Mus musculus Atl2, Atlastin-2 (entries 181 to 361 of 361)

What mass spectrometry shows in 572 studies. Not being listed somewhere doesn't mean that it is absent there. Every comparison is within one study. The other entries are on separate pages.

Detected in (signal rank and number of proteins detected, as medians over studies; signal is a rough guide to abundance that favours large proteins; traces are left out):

* neural retina | rank 2900 of 6200 (2 studies, 2200 to 3500)
* leukemia stem cells | rank 2800 of 6100 (2 studies, 2400 to 3300)
* full-grown oocytes | rank 2100 of 3400 (1 study)
* Hoxb8 progenitor cells | rank 2500 of 4800 (1 study)
* lung adenocarcinoma cells | rank 2700 of 5500 (1 study)
* liver sinusoidal endothelial cells | rank 3000 of 6500 (1 study)
* kidney | rank 2800 of 5800 (15 studies, middle half 2600 to 3400)
* muscle stem cells | rank 2800 of 5900 (2 studies, 2700 to 2900)
* natural killer cells | rank 2500 of 4600 (1 study)
* pancreatic cancer cells | rank 3100 of 7100 (1 study)
* lymph node T cells | rank 3100 of 7000 (1 study)
* oocytes | rank 2300 of 3700 (3 studies, 1200 to 3900)
* paw skin | rank 3200 of 6900 (2 studies)
* stomach | rank 3300 of 7700 (3 studies, 3300 to 3500)
* dentate gyrus granule cell layer | rank 2300 of 3700 (1 study)
* CLU177 cells | rank 2500 of 4100 (1 study)
* ovary | rank 3300 of 6900 (2 studies, 2900 to 3600)
* large intestine | rank 3400 of 7300 (1 study)
* bone marrow-derived dendritic cells | rank 2200 of 3200 (1 study)
* forearm bone | rank 3200 of 6400 (1 study)
* Hoxb8-derived macrophages | rank 2900 of 5100 (2 studies, 2800 to 2900)
* Pfa1 cells | rank 2500 of 4100 (1 study)
* spinal cord neural stem cells | rank 2900 of 5400 (1 study)
* mast cells | rank 3300 of 6600 (1 study)
* reprogrammed hepatocytes | rank 2500 of 3800 (1 study)
* hepatoma cells | rank 3700 of 8600 (1 study)
* cytotoxic T cells | rank 3300 of 6800 (3 studies, 3300 to 3700)
* B16-F10 cells | rank 3500 of 7400 (1 study)
* MutuDC cells | rank 3200 of 6400 (1 study)
* Ba/F3 cells | rank 2900 of 5300 (2 studies, 2900 to 3000)
* bone marrow | rank 3200 of 6200 (3 studies, 1700 to 3300)
* retinal progenitor cells | rank 2800 of 4700 (1 study)
* AML cells | rank 3000 of 5600 (1 study)
* γδT17 cells | rank 3200 of 6100 (1 study)
* back skin | rank 2400 of 3600 (1 study)
* Hoxb8-derived neutrophils | rank 2600 of 3900 (1 study)
* LLC cells | rank 3000 of 5500 (1 study)
* bone marrow monocytes | rank 2600 of 4100 (1 study)
* lineage-negative bone marrow cells | rank 2600 of 4000 (1 study)
* CD8+ T cells | rank 3400 of 6800 (9 studies, middle half 2700 to 4000)
* Th2 cells | rank 3600 of 7200 (2 studies, 2800 to 4400)
* calvarial osteoblasts | rank 3000 of 4800 (1 study)
* circle of Willis | rank 2700 of 4000 (1 study)
* preCFU-E bone marrow progenitors | rank 2900 of 4400 (1 study)
* lung | rank 3400 of 6300 (14 studies, middle half 2700 to 3600)
* preosteoclasts | rank 3300 of 5600 (1 study)
* primary myoblasts | rank 3100 of 5000 (2 studies, 2500 to 3800)
* cancer-associated fibroblasts | rank 3300 of 5500 (1 study)
* femur | rank 3500 of 6200 (1 study)
* lung tumor | rank 3300 of 5500 (1 study)
* immortalized macrophages | rank 3100 of 4900 (1 study)
* activated CD4+ T cells | rank 3000 of 4400 (1 study)
* glomerulus | rank 2900 of 4200 (3 studies, 2100 to 4000)
* pericytes | rank 3200 of 5000 (1 study)
* pelvis | rank 3600 of 6100 (1 study)
* podocytes | rank 4000 of 7400 (1 study)
* microglia | rank 3700 of 6500 (6 studies, 1100 to 5500)
* neocortex | rank 3300 of 5100 (1 study)
* small cell lung cancer cells | rank 3500 of 5700 (1 study)
* B cells | rank 4000 of 7000 (2 studies, 3600 to 4400)
* CD4+ T cells | rank 4100 of 7100 (5 studies, 3200 to 4200)
* dorsal root ganglion | rank 4400 of 7900 (3 studies, 2300 to 4600)
* ML-1 cells | rank 4100 of 7000 (1 study)
* cultured microglia | rank 4200 of 7000 (1 study)
* blood myeloid cells | rank 3900 of 6000 (1 study)
* kidney glomerulus | rank 4700 of 8800 (1 study)
* sciatic nerve | rank 4400 of 7000 (3 studies, 4200 to 4700)
* mammary xenograft tumor (Homo sapiens with Mus musculus) | rank 5600 of 8300 (1 study)

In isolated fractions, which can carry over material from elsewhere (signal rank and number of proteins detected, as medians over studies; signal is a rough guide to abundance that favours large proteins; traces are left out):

* skeletal muscle, integral membranes | rank 93 of 1100 (1 study)
* gastrocnemius muscle, soluble fraction | rank 280 of 4300 (1 study)
* intestine, integral membranes | rank 240 of 1900 (1 study)
* GT1-7 cells, light organelle pellet | rank 400 of 3500 (1 study)
* cerebellum, synaptic membranes | rank 400 of 3000 (1 study)
* GT1-7 cells, mitochondria | rank 470 of 3400 (1 study)
* skeletal muscle, soluble fraction | rank 470 of 3100 (1 study)
* primary hepatocytes, insoluble fraction | rank 460 of 2200 (1 study)
* lung, integral membranes | rank 540 of 2200 (1 study)
* heart left ventricle, soluble fraction | rank 830 of 3800 (1 study)
* liver, nuclear extract | rank 1100 of 6500 (1 study)
* heart, membranes | rank 990 of 4900 (1 study)
* J774 macrophages, light membranes | rank 790 of 3100 (1 study)
* liver, post-nuclear supernatant | rank 900 of 3800 (1 study)
* hepatic stellate cells, membranes | rank 980 of 3900 (1 study)
* embryonic fibroblasts, membranes | rank 990 of 3700 (1 study)
* brain, membranes | rank 1100 of 4300 (2 studies, 1000 to 1200)
* small intestinal epithelial cells, membranes | rank 1400 of 6400 (1 study)
* cortical neuron neurites, neurites | rank 1200 of 4500 (1 study)
* cerebral cortex, synaptosomes | rank 1400 of 6400 (2 studies, 970 to 1800)
* striatum, synaptosomes | rank 1600 of 7800 (1 study)
* liver, cytoplasm | rank 1400 of 6600 (1 study)
* stem cells, chromatin | rank 1200 of 4600 (1 study)
* bone marrow, membranes | rank 1700 of 8500 (1 study)
* cerebral cortex, synaptoneurosomes | rank 1700 of 8600 (1 study)
* brown adipose tissue, mitochondria | rank 1300 of 4300 (1 study)
* hippocampus, synaptosomes | rank 1500 of 6400 (2 studies, 1000 to 2000)
* cortical neuron soma, soma | rank 1600 of 5800 (1 study)
* gonadal white adipocytes, culture medium | rank 1900 of 6900 (1 study)
* C2C12 cells, cytoplasm | rank 1900 of 6900 (1 study)
* mesothelial cells, membranes | rank 1800 of 6000 (1 study)
* brain microvessels, microvascular fragments | rank 2500 of 9100 (1 study)

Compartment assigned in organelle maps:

* endoplasmic reticulum and golgi apparatus | E14TG2a cells
* endoplasmic reticulum | cortical neurons

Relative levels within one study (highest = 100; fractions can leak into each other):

* liver 100, brain 67, kidney 54
* thymus 100, lung 20, kidney 16, spleen 5
* 4-cell embryo 100, late 2-cell embryo 98, late 1-cell embryo 96, MII oocytes 75, down to blastocyst 31
* liver 100, brain 65, kidney 48
* skeletal muscle 100, small intestine 71, brain 65, subcutaneous white adipose tissue 53, down to kidney 23

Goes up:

* LPS + IL-4 stimulation vs naive — primary B cells from mouse lymph nodes, activated in culture — 4-fold (n=3)
* activated vs naive — primary B cells from mouse lymph nodes — 2-fold (n=3)
* LPS and IL-4 (24 h) vs naive — CD19+ B cells sorted from lymph nodes of adult C57BL/6 mice — 2-fold (n=3)
* TLR9 ligand added vs none, in wild-type B cells stimulated with anti-IgM and anti-CD40 — splenic CD23+ B cells from mice, purified and stimulated in vitro — 1.5-fold (n=4)
* TLR9 ligand added vs none, in Rock1 knockout B cells stimulated with anti-IgM and anti-CD40 — splenic CD23+ B cells from mice, purified and stimulated in vitro — 1.4-fold (n=4)
* anti-CD40 + IL-4 (40 h) vs naive — B cells purified from lymph nodes of adult C57BL/6 mice — 2.1-fold (n=3)
* anti-IgM + anti-CD40 + IL-4 (40 h) vs naive — B cells purified from lymph nodes of adult C57BL/6 mice — 2.1-fold (n=3)
* anti-IgM + IL-4 (40 h) vs naive — B cells purified from lymph nodes of adult C57BL/6 mice — 2.2-fold (n=3)
* CD3/CD28 activation for 24 h vs non-stimulated, empty vector — primary CD4+ T cells from mice transduced with an empty vector — 1.9-fold (n=4)
* CD3/CD28 activation for 48 h vs non-stimulated, empty vector — primary CD4+ T cells from mice transduced with an empty vector — 2.3-fold (n=4)
* CD3/CD28 stimulation for 48 h vs not stimulated, Foxk1 knockout — CD8+ T cells from wild-type mice — 2.3-fold (n=4)
* CRM12 C. rodentium-attached cells (6 dpi) vs uninfected — EpCAM+ colonic epithelial cells sorted from distal colon of C57BL/6 mice — 1.4-fold (n=3)
* untreated culture for 12 h vs 0 h — cultured early preimplantation embryos of mice — 1.9-fold (n=2)
* 24 h of epiblast-like cell induction vs untreated — mouse embryonic stem cells (E14TG2a) differentiated towards epiblast-like cells — 1.6-fold (n=4)
* 48 h of epiblast-like cell induction vs untreated — mouse embryonic stem cells (E14TG2a) differentiated towards epiblast-like cells — 1.6-fold (n=4)
* 72 h of epiblast-like cell induction vs untreated — mouse embryonic stem cells (E14TG2a) differentiated towards epiblast-like cells — 1.8-fold (n=4)
* serum/LIF steady state vs 2iL ground state — mouse E14Tg2a embryonic stem cells — 1.8-fold (n=3)
* epiblast-like stem cells (72 h) vs 2iL ground state — mouse E14Tg2a embryonic stem cells — 1.9-fold (n=3)
* 2iL to serum/LIF for 1 day vs 2iL — mouse E14Tg2a embryonic stem cells — 3.3-fold (n=3)
* 2iL to serum/LIF for 3 days vs 2iL — mouse E14Tg2a embryonic stem cells — 2.3-fold (n=3)
* 2iL to serum/LIF for 7 days vs 2iL — mouse E14Tg2a embryonic stem cells — 1.9-fold (n=3)
* high-fat diet-induced obesity vs chow-fed control — inguinal white adipose tissue of adult male C57BL/6J mice — 1.5-fold (n=5)
* 4 weeks vs 1 week of age — kidney of C57BL/6J mice — 1.5-fold (n=10)
* high-fat diet vs normal chow diet — liver of adult male C57BL/6J mice — 1.6-fold (n=2)
* osmotic stress (sucrose 450 mosm/L, 24 h) vs control medium, both mock transfected — mouse embryonic fibroblast (MEF) cells — 2.3-fold (n=5)
* osmotic stress (sucrose 450 mosm/L, 24 h) vs control medium, both Bpgm knockdown — mouse embryonic fibroblast (MEF) cells — 1.9-fold (n=5)
* 24 h 2D culture of primary hepatocytes vs whole liver — primary hepatocytes isolated from liver of adult male C57BL/6NTac mice and 2D-cultured vs liver of adult male C57BL/6NTac mice — 2.3-fold (n=8)
* ERK inhibitor (24 h) vs DMSO — primary myoblasts isolated from mouse gastrocnemius muscle and expanded in culture — 1.8-fold (n=3)

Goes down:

* 8-cell embryo vs 4-cell embryo — mouse oocytes and preimplantation embryos — 1.5-fold (n=3)
* leukemia with homozygous mutant IL7R vs control pro/pre-B cells — sorted CD45-intermediate B220-intermediate IgM-negative pro- and pre-B cell precursors from bone marrow of mice — 1.8-fold (n=3)
* Emc3 knockout vs floxed control — brown adipose tissue of mice — 1.5-fold (n=3)
* cycloheximide (12 h) vs untreated (12 h) — cultured early preimplantation embryos of mice — 1.6-fold (n=2)
* 8 weeks high-fat diet vs 8 weeks regular chow — epididymal visceral white adipose tissue of mice — 3.9-fold (n=5)
* 4 weeks high-fat diet then 4 weeks chow vs 8 weeks regular chow — epididymal visceral white adipose tissue of mice — 5-fold (n=5)
* COX10 knockout vs wild type — gastrocnemius muscle of adult male mice — 3.4-fold (n=3)
* 96 h vs 0 h — mouse embryonic stem cell-derived gastruloids — 1.7-fold (n=3)
* 120 h vs 0 h — mouse embryonic stem cell-derived gastruloids — 2.2-fold (n=3)
* medium from Atg7 knockout adipocytes vs medium from wild type adipocytes, both on high-fat diet — medium conditioned for 24 h by gonadal white adipose tissue adipocytes from high-fat-diet-fed mice — 1.6-fold (n=4)
* heterozygous Chchd10 mutant knock-in vs wild type — heart tissue of mice — 1.9-fold (n=4)
* cardiac-specific Cox10 knockout vs wild type — heart of young mice — 1.4-fold (n=5)
* Rbm20 P635L knock-in vs wild type — NP-40 soluble fraction of left ventricles of 14-17 week old mice — 1.5-fold (n=6)
* Rbm20 R636Q knock-in vs wild type — NP-40 soluble fraction of left ventricles of 14-17 week old mice — 1.4-fold (n=6)
* unilateral ureteral obstruction vs sham operation — kidney of adult mice — 1.7-fold (n=5)
* hepatocyte Tsc1 knockout with RagA GTP vs wild type — livers of adult female mice after 24 h fasting — 1.7-fold (n=4)
* IgE and IL-4 vs untreated — cultured primary mouse mast cells — 1.7-fold (n=4)
* 4F mini-oocytes (day 21) vs in vivo fully grown oocytes — oocyte-like cells (mini-oocytes) induced in culture from mouse embryonic stem cells vs fully grown oocytes collected from ovaries of mice — 2.2-fold (n=3)
* day 3 vs day 1 after plating, Erk1 R84H — NIH3T3 mouse fibroblast stable clones expressing human Erk1 — 1.6-fold (n=3)
* postnatal day 15 vs day 10 — oocytes isolated from mouse ovaries — 1.7-fold (n=6)
* CAG-TFAM overexpression vs control — skeletal muscle of C57BL/6N mice — 2.6-fold (n=4)
* imiquimod with vehicle gel vs vehicle gel only — back skin of adult mice — 1.6-fold (n=6)
* 4 weeks vs 1 week of age — spleen of C57BL/6J mice — 1.6-fold (n=10)
* smooth muscle-specific LRP1 knockout vs wild type — superior mesenteric artery of 14-week-old mice — 1.7-fold (n=4)

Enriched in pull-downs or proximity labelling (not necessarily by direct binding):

* APEX2 labeling vs APEX2-negative control — streptavidin pull-downs from ventral midbrain of adult mice with APEX2 expressed in dopaminergic neurons — quantified only in VM APEX2 (n=4)

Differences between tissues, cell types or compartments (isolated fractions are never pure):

* isolated brain endothelial cells vs full brain tissue — Mus musculus — 1.7-fold lower (n=4)
* cerebellum vs hippocampus, males — Mus musculus synaptic membranes — 3.3-fold higher (n=4)
* RFP-positive vs reporter-negative cells — FACS-sorted cells from mouse embryonic stem cell-derived gastruloids — 1.6-fold higher (n=3)
* kidney vs brain — Mus musculus — 1.4-fold lower (n=2)
* kidney vs liver, ZT4 — Mus musculus nuclear extract — 3-fold lower (n=3)
* kidney vs liver, ZT7 — Mus musculus nuclear extract — 5.1-fold lower (n=3)
* kidney vs liver, ZT10 — Mus musculus nuclear extract — 2.5-fold lower (n=3)
* Lgr5-high cells vs Lgr5-low cells — Mus musculus — 1.6-fold lower (n=12)
* liver vs brain — Mus musculus — 1.5-fold higher (n=2)
* lung vs liver, ZT7 — Mus musculus nuclear extract — 3.8-fold lower (n=3)
* lung vs liver, ZT10 — Mus musculus nuclear extract — 3.6-fold lower (n=3)
* nucleus vs whole cell input — mouse neural stem cells — 1.6-fold lower (n=4)
* pDC vs cDC1 — Mus musculus — 2.5-fold higher (n=4)
* type IIb vs type I fibers — myosin-heavy-chain-immunolabeled, laser-microdissected skeletal muscle fibers from soleus and tibialis anterior of wild-type mice — 3.8-fold higher (n=15)
* type IIx vs type IIb fibers — myosin-heavy-chain-immunolabeled, laser-microdissected skeletal muscle fibers from soleus and tibialis anterior of wild-type mice — 1.8-fold lower (n=13)
* thymus vs spleen — Mus musculus — 15-fold higher (n=3)

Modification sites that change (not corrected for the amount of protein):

* S24 phosphorylation (Q6PA06): insulin (100 nM, 10 min) vs no insulin, in control cells — mouse 3T3-L1 adipocytes differentiated in culture — 14-fold higher (n=6)
* S24 phosphorylation (Q6PA06): insulin (100 nM, 10 min) vs no insulin, in dexamethasone-treated cells — mouse 3T3-L1 adipocytes differentiated in culture — 2.6-fold higher (n=4)
* S24 phosphorylation (Q6PA06): insulin (100 nM, 10 min) vs no insulin, in TNF-treated cells — mouse 3T3-L1 adipocytes differentiated in culture — 6.5-fold higher (n=4)
* S24 phosphorylation (Q6PA06): insulin (100 nM, 10 min) vs no insulin, in MPQ-treated cells — mouse 3T3-L1 adipocytes differentiated in culture — 3.8-fold higher (n=4); this study has 2 more such comparisons